Title: Effect of BAP1 overexpression on human syncytiotrophoblast differentiated from trophoblast stem cells

Human trophoblast stem cells with or without enforced BAP1 expression were treated with forskolin for four days to make them fuse into syncytiotrophoblast, the hormone-secreting surface layer of placental villi. BAP1 is a nuclear deubiquitinase that removes monoubiquitin from histone H2A and opposes Polycomb silencing; its level is raised in placentas from early-onset preeclampsia.

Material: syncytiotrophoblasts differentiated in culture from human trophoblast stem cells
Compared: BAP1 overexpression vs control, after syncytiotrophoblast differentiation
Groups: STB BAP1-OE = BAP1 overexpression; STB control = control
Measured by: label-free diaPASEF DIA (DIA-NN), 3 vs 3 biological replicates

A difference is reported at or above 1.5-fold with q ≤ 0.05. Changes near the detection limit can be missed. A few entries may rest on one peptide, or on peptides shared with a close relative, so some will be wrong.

Of 4345 proteins compared, 49 were higher and 35 lower in “STB BAP1-OE” than in “STB control”.

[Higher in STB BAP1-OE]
Tissue factor (F3) [P13726]: 3.7×, 3/3 agree, q=0.03; Transgelin (TAGLN) [Q01995]: 3.3×, 3/3 agree, q=0.04; Tropomyosin beta chain (TPM2/TPM1) [P07951]: 2.8×, 3/3 agree, q=0.03; Retinoic acid-induced protein 3 (GPRC5A) [Q8NFJ5]: 2.7×, 3/3 agree, q=0.03; Calponin-2 (CNN2) [Q99439]: 2.7×, 3/3 agree, q=0.04; Lipoma-preferred partner (LPP) [Q93052]: 2.6×, 3/3 agree, q=0.04; Tubulin beta-2A chain (TUBB2A) [Q13885]: 2.4×, 3/3 agree, q=0.04; Four and a half LIM domains protein 2 (FHL2) [Q14192]: 2.4×, 3/3 agree, q=0.04; Tapasin (TAPBP) [O15533]: 2.4×, 3/3 agree, q=0.03; Calponin-3 (CNN3/CNN2) [Q15417]: 2.4×, 3/3 agree, q=0.04; Filamin-binding LIM protein 1 (FBLIM1) [Q8WUP2]: 2.4×, 3/3 agree, q=0.04; Tropomyosin alpha-1 chain (TPM1) [P09493]: 2.3×, 3/3 agree, q=0.03; Palladin (PALLD) [Q8WX93]: 2.2×, 3/3 agree, q=0.03; Thymidine phosphorylase (TYMP) [P19971]: 2.2×, 3/3 agree, q=0.04; Astrocytic phosphoprotein PEA-15 (PEA15) [Q15121]: 2.2×, 3/3 agree, q=0.04.
Podocalyxin (PODXL) [O00592]: 2.2×, 3/3 agree, q=0.04; Integrin alpha-2 (ITGA2) [P17301]: 2.1×, 3/3 agree, q=0.03; Transgelin-2 (TAGLN2) [P37802]: 2.1×, 3/3 agree, q=0.03; Solute carrier organic anion transporter family member 2A1 (SLCO2A1) [Q92959]: 2.1×, 3/3 agree, q=0.04; Protein S100-A16 (S100A16) [Q96FQ6]: 2.1×, 3/3 agree, q=0.04; Uridine phosphorylase 1 (UPP1) [Q16831]: 2×, 3/3 agree, q=0.03; Fibronectin (FN1) [P02751]: 2×, 3/3 agree, q=0.03; A-kinase anchor protein 12 (AKAP12) [Q02952]: 2×, 3/3 agree, q=0.03; Myosin-14 (MYH14) [Q7Z406]: 2×, 3/3 agree, q=0.04; Moesin (MSN) [P26038]: 1.9×, 3/3 agree, q=0.03; Calpain-2 catalytic subunit (CAPN2) [P17655]: 1.9×, 3/3 agree, q=0.04; Neural cell adhesion molecule L1 (L1CAM) [P32004]: 1.9×, 3/3 agree, q=0.04; Guanine nucleotide-binding protein G(I)/G(S)/G(O) subunit gamma-5 (GNG5/GNG5B) [P63218]: 1.9×, 3/3 agree, q=0.03; Dihydropyrimidinase-related protein 2 (DPYSL2) [Q16555]: 1.9×, 3/3 agree, q=0.04; Glutathione S-transferase omega-1 (GSTO1) [P78417]: 1.9×, 3/3 agree, q=0.04.
Regulator of G-protein signaling 10 (RGS10) [O43665]: 1.9×, 3/3 agree, q=0.04; Filamin-A (FLNA) [P21333]: 1.8×, 3/3 agree, q=0.04; Macrophage-capping protein (CAPG) [P40121]: 1.8×, 3/3 agree, q=0.04; Ubiquitin-like protein ISG15 (ISG15) [P05161]: 1.8×, 3/3 agree, q=0.04; Tropomodulin-3 (TMOD3) [Q9NYL9]: 1.7×, 3/3 agree, q=0.04; Annexin A3 (ANXA3) [P12429]: 1.7×, 3/3 agree, q=0.03; Probable serine carboxypeptidase CPVL (CPVL) [Q9H3G5]: 1.7×, 3/3 agree, q=0.05; Tubulin beta-6 chain (TUBB6) [Q9BUF5]: 1.7×, 3/3 agree, q=0.04; ATP-dependent 6-phosphofructokinase, liver type (PFKL/PFKP) [P17858]: 1.7×, 3/3 agree, q=0.04; Band 4.1-like protein 1 (EPB41L1) [Q9H4G0]: 1.6×, 3/3 agree, q=0.05; Poliovirus receptor (PVR) [P15151]: 1.6×, 3/3 agree, q=0.04; LIM and cysteine-rich domains protein 1 (LMCD1) [Q9NZU5]: 1.6×, 3/3 agree, q=0.04; ATP-dependent 6-phosphofructokinase, platelet type (PFKP) [Q01813]: 1.6×, 3/3 agree, q=0.04; Myosin-9 (MYH9) [P35579]: 1.6×, 3/3 agree, q=0.04; Choline transporter-like protein 2 (SLC44A2) [Q8IWA5]: 1.6×, 3/3 agree, q=0.04.
Plastin-3 (PLS3) [P13797]: 1.6×, 3/3 agree, q=0.04; NPC intracellular cholesterol transporter 2 (NPC2) [P61916]: 1.5×, 3/3 agree, q=0.04; Acyl-coenzyme A thioesterase 9, mitochondrial (ACOT9) [Q9Y305]: 1.5×, 3/3 agree, q=0.05.

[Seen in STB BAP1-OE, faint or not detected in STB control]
Ubiquitin carboxyl-terminal hydrolase BAP1 (BAP1) [Q92560]: 3/3 replicates.

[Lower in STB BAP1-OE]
Pregnancy-specific beta-1-glycoprotein 3 (PSG3/PSG8) [Q16557]: 3.7×, 3/3 agree, q=0.03; Cholesterol side-chain cleavage enzyme, mitochondrial (CYP11A1) [P05108]: 3.4×, 3/3 agree, q=0.03; Trem-like transcript 2 protein (TREML2) [Q5T2D2]: 3×, 3/3 agree, q=0.04; Pregnancy-specific beta-1-glycoprotein 1 (PSG1/PSG9/PSG6/…) [P11464]: 2.7×, 3/3 agree, q=0.04; Adenosine deaminase (ADA) [P00813]: 2.6×, 3/3 agree, q=0.03; Adrenodoxin, mitochondrial (FDX1) [P10109]: 2.5×, 3/3 agree, q=0.04; Choriogonadotropin subunit beta 3 (CGB3/CGB7/CGB1/…) [P0DN86]: 2.5×, 3/3 agree, q=0.04; Galactoside-binding soluble lectin 13 (LGALS13) [Q9UHV8]: 2.4×, 3/3 agree, q=0.03.
Disabled homolog 2 (DAB2) [P98082]: 2.4×, 3/3 agree, q=0.04; Creatine kinase U-type, mitochondrial (CKMT1A) [P12532]: 2.2×, 3/3 agree, q=0.03; Phosphoethanolamine/phosphocholine phosphatase (PHOSPHO1) [Q8TCT1]: 2.2×, 3/3 agree, q=0.04; Syncytin-1 (ERVW-1) [Q9UQF0]: 2.1×, 3/3 agree, q=0.04; E3 ubiquitin-protein ligase synoviolin (SYVN1) [Q86TM6]: 2.1×, 3/3 agree, q=0.04; Syndecan-1 (SDC1) [P18827]: 2×, 3/3 agree, q=0.05; Transferrin receptor protein 1 (TFRC) [P02786]: 2×, 3/3 agree, q=0.04; V-type proton ATPase 116 kDa subunit a 1 (ATP6V0A1) [Q93050]: 1.9×, 3/3 agree, q=0.04.
Fibronectin type-III domain-containing protein 3A (FNDC3A) [Q9Y2H6]: 1.9×, 3/3 agree, q=0.03; Hypoxia up-regulated protein 1 (HYOU1) [Q9Y4L1]: 1.8×, 3/3 agree, q=0.03; Carnitine O-acetyltransferase (CRAT) [P43155]: 1.8×, 3/3 agree, q=0.04; Protein disulfide-isomerase A3 (PDIA3) [P30101]: 1.8×, 3/3 agree, q=0.03; Dehydrogenase/reductase SDR family member 9 (DHRS9) [Q9BPW9]: 1.8×, 3/3 agree, q=0.04; Nucleobindin-2 (NUCB2) [P80303]: 1.7×, 3/3 agree, q=0.04; Fatty acyl-CoA reductase 2 (FAR2) [Q96K12]: 1.7×, 3/3 agree, q=0.04; Endoplasmic reticulum chaperone BiP (HSPA5) [P11021]: 1.7×, 3/3 agree, q=0.04.
Hexokinase-2 (HK2) [P52789]: 1.7×, 3/3 agree, q=0.04; Protein disulfide isomerase CRELD2 (CRELD2) [Q6UXH1]: 1.6×, 3/3 agree, q=0.04; DnaJ homolog subfamily C member 3 (DNAJC3) [Q13217]: 1.6×, 3/3 agree, q=0.03; Polypeptide N-acetylgalactosaminyltransferase 2 (GALNT2) [Q10471]: 1.6×, 3/3 agree, q=0.04; Endoglin (ENG) [P17813]: 1.6×, 3/3 agree, q=0.04; Sodium/potassium-transporting ATPase subunit beta-1 (ATP1B1) [P05026]: 1.6×, 3/3 agree, q=0.05; Reticulocalbin-1 (RCN1) [Q15293]: 1.6×, 3/3 agree, q=0.04; Pyridoxal-dependent decarboxylase domain-containing protein 1 (PDXDC1) [Q6P996]: 1.6×, 3/3 agree, q=0.04.
Large neutral amino acids transporter small subunit 4 (SLC43A2) [Q8N370]: 1.6×, 3/3 agree, q=0.04; Protein ERGIC-53 (LMAN1) [P49257]: 1.6×, 3/3 agree, q=0.05; Sodium-coupled neutral amino acid transporter 3 (SLC38A3) [Q99624]: 1.6×, 3/3 agree, q=0.04.

Syncytiotrophoblast products were lower with BAP1 overexpression, including pregnancy-specific glycoproteins, the hCG beta chain, the fusogen syncytin-1, galectin-13 and the steroidogenic pair CYP11A1 and adrenodoxin (FDX1), along with ER chaperones such as BiP and HYOU1. Higher proteins are mostly actin-cytoskeleton and adhesion components such as transgelin, calponins, tropomyosins, palladin and fibronectin, together with tissue factor. The pattern resembles undifferentiated stem cells, so much of it likely reflects fewer cells completing syncytial differentiation rather than direct targets of BAP1.